# Effect of norbergenin pretreatment on the LPS response of immortalized mouse macrophages

Immortalized mouse bone marrow-derived macrophages were pretreated for 1 hour with 50 µM norbergenin and then stimulated for 8 hours with lipopolysaccharide (LPS). They were compared with cells that received LPS alone. Norbergenin is a polyphenolic gallic acid derivative from medicinal plants, and LPS triggers Toll-like receptor signalling that drives NF-κB-dependent inflammatory genes and a type I interferon response.

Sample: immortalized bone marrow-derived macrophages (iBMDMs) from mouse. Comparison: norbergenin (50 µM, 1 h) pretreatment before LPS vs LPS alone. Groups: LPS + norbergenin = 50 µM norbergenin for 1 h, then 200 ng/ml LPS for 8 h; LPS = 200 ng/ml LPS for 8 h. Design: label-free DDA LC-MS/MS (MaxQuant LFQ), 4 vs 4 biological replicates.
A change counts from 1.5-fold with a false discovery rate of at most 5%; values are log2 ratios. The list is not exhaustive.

Of 2976 proteins compared, 1 was higher and 21 lower in “LPS + norbergenin” than in “LPS”.

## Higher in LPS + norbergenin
- Csf1r, Macrophage colony-stimulating factor 1 receptor [+2.7, 4/4 agree, q=0.01]

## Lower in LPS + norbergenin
- Ifit1, Antiviral innate immune response effector IFIT1 [-5.8, 4/4 agree, q=0.002]
- Ccl2, C-C motif chemokine 2 [-5.0, 2/2 agree, q=0.0006]
- Ifi205a, Interferon-activable protein 205-A [-4.7, 2/2 agree, q=0.04]
- Ifit2, Interferon-induced protein with tetratricopeptide repeats 2 [-4.1, 4/4 agree, q=0.001]
- Tgtp1/Tgtp2, T-cell-specific guanine nucleotide triphosphate-binding protein 1 [-2.6, 3/3 agree, q=0.009]
- Ifit3, Interferon-induced protein with tetratricopeptide repeats 3 [-2.4, 4/4 agree, q=0.0006]
- Trafd1, TRAF-type zinc finger domain-containing protein 1 [-2.2, 4/4 agree, q=0.04]
- Cmpk2, UMP-CMP kinase 2, mitochondrial [-2.2, 4/4 agree, q=0.0006]
- Daxx, Death domain-associated protein 6 [-2.1, 2/2 agree, q=0.04]
- Rab11fip1, Rab11 family-interacting protein 1 [-1.8, 4/4 agree, q=0.05]
- Acod1, Cis-aconitate decarboxylase [-1.7, 4/4 agree, q=0.0007]
- Cd40, Tumor necrosis factor receptor superfamily member 5 [-1.5, 4/4 agree, q=0.01]
- Isg15, Ubiquitin-like protein ISG15 [-1.4, 4/4 agree, q=0.0007]
- Sqstm1, Sequestosome-1 [-1.4, 4/4 agree, q=0.0006]
- Marcksl1, MARCKS-related protein [-1.2, 4/4 agree, q=0.007]
- Cebpb, CCAAT/enhancer-binding protein beta [-1.1, 4/4 agree, q=0.04]

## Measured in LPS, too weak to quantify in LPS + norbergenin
- Cxcl10, C-X-C motif chemokine 10 [4/4 replicates]
- Ccl12, C-C motif chemokine 12 [4/4 replicates]
- Nos2, Nitric oxide synthase, inducible [4/4 replicates]
- Ccl7, C-C motif chemokine 7 [4/4 replicates]
- Sp140, Sp140 nuclear body protein [4/4 replicates]

The proteins that fall with norbergenin are almost all ones that LPS induces. They include interferon-stimulated proteins (Ifit1, Ifit2, Ifit3, Isg15, Cmpk2), chemokines (Ccl2, Cxcl10, Ccl7, Ccl12) and Acod1, and inducible nitric oxide synthase (Nos2) is not detected with the pretreatment. Csf1r, which LPS normally lowers, rises instead; because cells given norbergenin without LPS were not measured, effects of the compound on its own cannot be separated from its effect on LPS signalling.